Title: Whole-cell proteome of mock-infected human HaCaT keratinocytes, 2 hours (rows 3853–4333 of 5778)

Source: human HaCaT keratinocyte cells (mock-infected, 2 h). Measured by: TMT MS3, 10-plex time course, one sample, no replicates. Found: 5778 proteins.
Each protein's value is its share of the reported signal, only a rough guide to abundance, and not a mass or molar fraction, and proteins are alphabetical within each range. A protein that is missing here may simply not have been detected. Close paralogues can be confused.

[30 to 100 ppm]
• AARSD1 [Q9BTE6]
• ABCB10 [Q9NRK6]
• ABCC3 [O15438]
• ACAA1 [P09110]
• ACAD8 [Q9UKU7]
• ACOT2 [P49753]
• ACSF2 [Q96CM8]
• ACYP1 [P07311]
• ADAT1 [Q9BUB4]
• ADISSP [Q9GZN8]
• ADNP2 [Q6IQ32]
• ADPRS [Q9NX46]
• AFAP1 [Q8N556]
• AJUBA [Q96IF1]
• ALAD [P13716]
• ALAS1 [P13196]
• ALG9 [Q9H6U8]
• ALKBH8 [Q96BT7]
• AMOTL2 [Q9Y2J4]
• ANK3 [Q12955]
• ANKRD28 [O15084]
• ANKRD52 [Q8NB46]
• ANXA9 [O76027]
• AP2S1 [P53680]
• AP3S1 [Q92572]
• APOO [Q9BUR5]
• ARHGAP12 [Q8IWW6]
• ARID1B [Q8NFD5]
• ARIH2 [O95376]
• ARL8B [Q9NVJ2]
• ARRB1 [P49407]
• ATP11A [P98196]
• ATP6V1B1 [P15313]
• AUH [Q13825]
• AUP1 [Q9Y679]
• BAG1 [Q99933]
• BCAR3 [O75815]
• BCL7A [Q4VC05]
• BCL7C [Q8WUZ0]
• BCS1L [Q9Y276]
• BECN1 [Q14457]
• BID [P55957]
• BLOC1S3 [Q6QNY0]
• BLTP3A [Q6BDS2]
• BLTP3B [A0JNW5]
• BMI1 [P35226]
• BRD3 [Q15059]
• BRD9 [Q9H8M2]
• BTBD2 [Q9BX70]
• BUD13 [Q9BRD0]
• C15orf40 [Q8WUR7]
• C5orf24 [Q7Z6I8]
• C8orf33 [Q9H7E9]
• CACUL1 [Q86Y37]
• CAP2 [P40123]
• CASKIN2 [Q8WXE0]
• CASZ1 [Q86V15]
• CBLL1 [Q75N03]
• CBX4 [O00257]
• CBX8 [Q9HC52]
• CCDC124 [Q96CT7]
• CCDC22 [O60826]
• CCDC43 [Q96MW1]
• CCDC59 [Q9P031]
• CCDC90B [Q9GZT6]
• CCNB1 [P14635]
• CD82 [P27701]
• CDC34 [P49427]
• CDC37L1 [Q7L3B6]
• CDC45 [O75419]
• CDC6 [Q99741]
• CDCA3 [Q99618]
• CDH2 [P19022]
• CDK5 [Q00535]
• CDS2 [O95674]
• CEBPA [P49715]
• CEP152 [O94986]
• CEP97 [Q8IW35]
• CHURC1 [Q8WUH1]
• CIAO1 [O76071]
• CIZ1 [Q9ULV3]
• CKS2 [P33552]
• CMC4 [P56277]
• CNNM4 [Q6P4Q7]
• CNOT11 [Q9UKZ1]
• CNPY3 [Q9BT09]
• COA8 [Q96IL0]
• COG7 [P83436]
• COL4A2 [P08572]
• COMMD1 [Q8N668]
• COMMD5 [Q9GZQ3]
• COMMD8 [Q9NX08]
• COPS7B [Q9H9Q2]
• CORO1A [P31146]
• COX17 [Q14061]
• COX19 [Q49B96]
• CREB1 [P16220]
• CRTAP [O75718]
• CSNK1D [P48730]
• CSNK1E [P49674]
• CTNNAL1 [Q9UBT7]
• CUTA [O60888]
• CWC25 [Q9NXE8]
• CXorf38 [Q8TB03]
• CYC1 [P08574]
• DAZAP1 [Q96EP5]
• DCAF1 [Q9Y4B6]
• DCAF6 [Q58WW2]
• DCK [P27707]
• DCTN6 [O00399]
• DCTPP1 [Q9H773]
• DCUN1D1 [Q96GG9]
• DDB2 [Q92466]
• DDI2 [Q5TDH0]
• DDX59 [Q5T1V6]
• DGUOK [Q16854]
• DHODH [Q02127]
• DHRS3 [O75911]
• DHX32 [Q7L7V1]
• DNAJA4 [Q8WW22]
• DNPEP [Q9ULA0]
• DOCK1 [Q14185]
• DPH1 [Q9BZG8]
• DPH5 [Q9H2P9]
• DUS1L [Q6P1R4]
• DVL2 [O14641]
• DYNLT1 [P63172]
• DYRK1A [Q13627]
• EARS2 [Q5JPH6]
• EIF4EBP2 [Q13542]
• ELL [P55199]
• ELOVL1 [Q9BW60]
• EMC2 [Q15006]
• EMC3 [Q9P0I2]
• EMC4 [Q5J8M3]
• EML2 [O95834]
• EML3 [Q32P44]
• EPB41 [P11171]
• ERBIN [Q96RT1]
• ERCC3 [P19447]
• ETHE1 [O95571]
• FADD [Q13158]
• FAM107B [Q9H098]
• FAM20B [O75063]
• FASTKD3 [Q14CZ7]
• FBXO38 [Q6PIJ6]
• FIS1 [Q9Y3D6]
• FKBP9 [O95302]
• FKBPL [Q9UIM3]
• FLAD1 [Q8NFF5]
• FOSL2 [P15408]
• FRYL [O94915]
• FTH1 [P02794]
• FUT8 [Q9BYC5]
• FZD6 [O60353]
• GALK1 [P51570]
• GALM [Q96C23]
• GALNT6 [Q8NCL4]
• GAR1 [Q9NY12]
• GEN1 [Q17RS7]
• GFER [P55789]
• GINS1 [Q14691]
• GINS3 [Q9BRX5]
• GINS4 [Q9BRT9]
• GIPC2 [Q8TF65]
• GLB1L2 [Q8IW92]
• GLCE [O94923]
• GLUL [P15104]
• GMIP [Q9P107]
• GNA15 [P30679]
• GPAT3 [Q53EU6]
• GPATCH1 [Q9BRR8]
• GPATCH2 [Q9NW75]
• GPNMB [Q14956]
• H1-1 [Q02539]
• HAUS6 [Q7Z4H7]
• HDAC3 [O15379]
• HDAC6 [Q9UBN7]
• HDAC7 [Q8WUI4]
• HDDC3 [Q8N4P3]
• HLA-F [P30511]
• HMGN4 [O00479]
• HOMER1 [Q86YM7]
• HPF1 [Q9NWY4]
• HSCB [Q8IWL3]
• HSD17B7 [P56937]
• HSF1 [Q00613]
• HSPA12A [O43301]
• IFRD1 [O00458]
• IFT80 [Q9P2H3]
• IGF1R [P08069]
• INO80 [Q9ULG1]
• INPP1 [P49441]
• INPPL1 [O15357]
• INTS6 [Q9UL03]
• INTS8 [Q75QN2]
• IRAK1 [P51617]
• IRF2BPL [Q9H1B7]
• ISG15 [P05161]
• ITCH [Q96J02]
• ITGB5 [P18084]
• JPH1 [Q9HDC5]
• JTB [O76095]
• KAT7 [O95251]
• KATNB1 [Q9BVA0]
• KCTD9 [Q7L273]
• KEAP1 [Q14145]
• KIF16B [Q96L93]
• KIFC1 [Q9BW19]
• KTI12 [Q96EK9]
• L3HYPDH [Q96EM0]
• LCOR [Q96JN0]
• LIMCH1 [Q9UPQ0]
• LIMD1 [Q9UGP4]
• LIN54 [Q6MZP7]
• LIPA [P38571]
• LNPK [Q9C0E8]
• LPP [Q93052]
• LRP8 [Q14114]
• LRRC42 [Q9Y546]
• LSM3 [P62310]
• LTV1 [Q96GA3]
• LYRM4 [Q9HD34]
• MAD2L1 [Q13257]
• MAP2K4 [P45985]
• MAP3K2 [Q9Y2U5]
• MAPK8 [P45983]
• MARS2 [Q96GW9]
• MAST4 [O15021]
• MAX [P61244]
• MBD3 [O95983]
• MED10 [Q9BTT4]
• MED18 [Q9BUE0]
• MED20 [Q9H944]
• MED31 [Q9Y3C7]
• MEN1 [O00255]
• METTL18 [O95568]
• METTL2B [Q6P1Q9]
• MIB1 [Q86YT6]
• MICU2 [Q8IYU8]
• MIS18A [Q9NYP9]
• MMGT1 [Q8N4V1]
• MMS19 [Q96T76]
• MOCS2 [O96007]
• MRGBP [Q9NV56]
• MRI1 [Q9BV20]
• MRPL21 [Q7Z2W9]
• MRPL40 [Q9NQ50]
• MRPL52 [Q86TS9]
• MRPL55 [Q7Z7F7]
• MRPS16 [Q9Y3D3]
• MRPS6 [P82932]
• MRTFA [Q969V6]
• MRTFB [Q9ULH7]
• MSI2 [Q96DH6]
• MT1F [P04733]
• MT2A [P02795]
• MTBP [Q96DY7]
• MTCH1 [Q9NZJ7]
• MTMR1 [Q13613]
• MTMR10 [Q9NXD2]
• MTMR2 [Q13614]
• MTMR9 [Q96QG7]
• MTSS2 [Q765P7]
• MVB12A [Q96EY5]
• MYC [P01106]
• MYD88 [Q99836]
• MYO10 [Q9HD67]
• NAGK [Q9UJ70]
• NAPRT [Q6XQN6]
• NCAPH2 [Q6IBW4]
• NCBP2 [P52298]
• NCOA6 [Q14686]
• NDUFA7 [O95182]
• NDUFAF2 [Q8N183]
• NDUFAF7 [Q7L592]
• NDUFB3 [O43676]
• NDUFB4 [O95168]
• NDUFS5 [O43920]
• NDUFS7 [O75251]
• NECAP2 [Q9NVZ3]
• NECTIN2 [Q92692]
• NFU1 [Q9UMS0]
• NHP2 [Q9NX24]
• NHS [Q6T4R5]
• NKAP [Q8N5F7]
• NKTR [P30414]
• NME7 [Q9Y5B8]
• NOPCHAP1 [Q8N5I9]
• NPAT [Q14207]
• NPEPL1 [Q8NDH3]
• NSMAF [Q92636]
• NSUN6 [Q8TEA1]
• NUBPL [Q8TB37]
• NUDT2 [P50583]
• NUDT4 [Q9NZJ9]
• OS9 [Q13438]
• OSBPL1A [Q9BXW6]
• PAK1 [Q13153]
• PALM [O75781]
• PALS1 [Q8N3R9]
• PC [P11498]
• PCYOX1 [Q9UHG3]
• PDCD2 [Q16342]
• PDCD2L [Q9BRP1]
• PDPK1 [O15530]
• PDSS1 [Q5T2R2]
• PDZD8 [Q8NEN9]
• PEPD [P12955]
• PEX11B [O96011]
• PEX3 [P56589]
• PHC3 [Q8NDX5]
• PHKA1 [P46020]
• PHLDA2 [Q53GA4]
• PIGBOS1 [A0A0B4J2F0]
• PIGT [Q969N2]
• PIH1D1 [Q9NWS0]
• PLEKHA2 [Q9HB19]
• PLEKHF2 [Q9H8W4]
• PLOD2 [O00469]
• PNISR [Q8TF01]
• PNPLA4 [P41247]
• POLDIP2 [Q9Y2S7]
• POLR2H [P52434]
• POLR2K [P53803]
• PPHLN1 [Q8NEY8]
• PPP1CA [P62136]
• PREB [Q9HCU5]
• PRKD2 [Q9BZL6]
• PRUNE1 [Q86TP1]
• PSG3 [Q16557]
• PSMG1 [O95456]
• PTHLH [P12272]
• PUS3 [Q9BZE2]
• PVR [P15151]
• PWP1 [Q13610]
• QDPR [P09417]
• QTRT2 [Q9H974]
• R3HCC1L [Q7Z5L2]
• RAB12 [Q6IQ22]
• RAB6A [P20340]
• RAB9A [P51151]
• RABIF [P47224]
• RAC2 [P15153]
• RALGAPA1 [Q6GYQ0]
• RALGAPB [Q86X10]
• RBIS [Q8N0T1]
• RC3H2 [Q9HBD1]
• RCL1 [Q9Y2P8]
• REEP3 [Q6NUK4]
• RGS19 [P49795]
• RIMOC1 [A6NDU8]
• RIOK2 [Q9BVS4]
• RMND1 [Q9NWS8]
• RNF113A [O15541]
• RNF169 [Q8NCN4]
• RNGTT [O60942]
• RP2 [O75695]
• RPP40 [O75818]
• RPRD1A [Q96P16]
• RRAGC [Q9HB90]
• RRP36 [Q96EU6]
• RSRC2 [Q7L4I2]
• S100P [P25815]
• SAMD1 [Q6SPF0]
• SAPCD2 [Q86UD0]
• SCCPDH [Q8NBX0]
• SEC61A1 [P61619]
• SEC61B [P60468]
• SEC61G [P60059]
• SEMA3A [Q14563]
• SH3BP5L [Q7L8J4]
• SIK3 [Q9Y2K2]
• SIPA1L1 [O43166]
• SIRT2 [Q8IXJ6]
• SIRT6 [Q8N6T7]
• SKA2 [Q8WVK7]
• SKAP2 [O75563]
• SLC12A2 [P55011]
• SLC25A15 [Q9Y619]
• SLC25A20 [O43772]
• SLC30A1 [Q9Y6M5]
• SLC44A1 [Q8WWI5]
• SMARCAD1 [Q9H4L7]
• SMARCAL1 [Q9NZC9]
• SMARCB1 [Q12824]
• SMG5 [Q9UPR3]
• SMG9 [Q9H0W8]
• SNIP1 [Q8TAD8]
• SNRPC [P09234]
• SNX17 [Q15036]
• SOS1 [Q07889]
• SOX13 [Q9UN79]
• SPG11 [Q96JI7]
• SRGAP1 [Q7Z6B7]
• SRXN1 [Q9BYN0]
• SSH3 [Q8TE77]
• SSR1 [P43307]
• STAG1 [Q8WVM7]
• STAMBP [O95630]
• STARD13 [Q9Y3M8]
• STMN3 [Q9NZ72]
• STRIP1 [Q5VSL9]
• SUN2 [Q9UH99]
• SYS1 [Q8N2H4]
• TAF1 [P21675]
• TAF6L [Q9Y6J9]
• TAF9B [Q9HBM6]
• TBC1D10B [Q4KMP7]
• TFB1M [Q8WVM0]
• THBD [P07204]
• THOC6 [Q86W42]
• TIMM50 [Q3ZCQ8]
• TIMMDC1 [Q9NPL8]
• TIMP2 [P16035]
• TLK2 [Q86UE8]
• TM9SF2 [Q99805]
• TMED9 [Q9BVK6]
• TMEM115 [Q12893]
• TNPO3 [Q9Y5L0]
• TNRC6A [Q8NDV7]
• TOLLIP [Q9H0E2]
• TOMM5 [Q8N4H5]
• TPD52L1 [Q16890]
• TRAPPC5 [Q8IUR0]
• TRIM33 [Q9UPN9]
• TRIM4 [Q9C037]
• TRIM65 [Q6PJ69]
• TRMT1 [Q9NXH9]
• TRMT2A [Q8IZ69]
• TRMT61A [Q96FX7]
• TRNT1 [Q96Q11]
• TSPYL1 [Q9H0U9]
• TSTD1 [Q8NFU3]
• TTC13 [Q8NBP0]
• TTC17 [Q96AE7]
• TTC19 [Q6DKK2]
• TTC39C [Q8N584]
• TTC5 [Q8N0Z6]
• TUBE1 [Q9UJT0]
• TUBGCP3 [Q96CW5]
• TUBGCP4 [Q9UGJ1]
• TYMP [P19971]
• TYW1 [Q9NV66]
• UBAC1 [Q9BSL1]
• UBASH3B [Q8TF42]
• UBE2Q1 [Q7Z7E8]
• UBR1 [Q8IWV7]
• UBR3 [Q6ZT12]
• UBTD2 [Q8WUN7]
• UCK1 [Q9HA47]
• UHRF2 [Q96PU4]
• UNC5B [Q8IZJ1]
• UNK [Q9C0B0]
• UQCC1 [Q9NVA1]
• USP3 [Q9Y6I4]
• USP33 [Q8TEY7]
• VIRMA [Q69YN4]
• VPS37B [Q9H9H4]
• WARS2 [Q9UGM6]
• WASH2P [Q6VEQ5]
• WDR18 [Q9BV38]
• WDR75 [Q8IWA0]
• WDR89 [Q96FK6]
• WLS [Q5T9L3]
• XPR1 [Q9UBH6]
• ZBTB11 [O95625]
• ZBTB7A [O95365]
• ZC3H8 [Q8N5P1]
• ZDHHC17 [Q8IUH5]
• ZFC3H1 [O60293]
• ZMYM1 [Q5SVZ6]
• ZNF143 [P52747]
• ZNF148 [Q9UQR1]
• ZNF280C [Q8ND82]
• ZNF281 [Q9Y2X9]
• ZNF414 [Q96IQ9]
• ZNF706 [Q9Y5V0]
• ZNF845 [Q96IR2]
• ZNFX1 [Q9P2E3]
• ZWINT [O95229]